PEPD – Peptidase D, Bos taurus

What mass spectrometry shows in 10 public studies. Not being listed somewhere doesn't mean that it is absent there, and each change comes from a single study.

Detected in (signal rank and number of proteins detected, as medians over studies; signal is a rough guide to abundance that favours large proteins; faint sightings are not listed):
submandibular gland | no. 440 of 3100 (1 study)
kidney | no. 930 of 5200 (1 study)
granulosa cells | no. 1200 of 4100 (1 study)
corpus luteum | no. 950 of 1700 (1 study)
MDBK cells | no. 1400 of 3100 (1 study)
MDBK cells (Bos taurus with Caprine alphaherpesvirus 1) | no. 1500 of 3100 (1 study)
endometrial epithelial cells | no. 1100 of 1700 (1 study)
testis | no. 2000 of 4400 (1 study)
arcuate nucleus | no. 2000 of 4300 (1 study)
rumen epithelium | no. 1700 of 3000 (1 study)
anterior pituitary | no. 2100 of 3800 (1 study)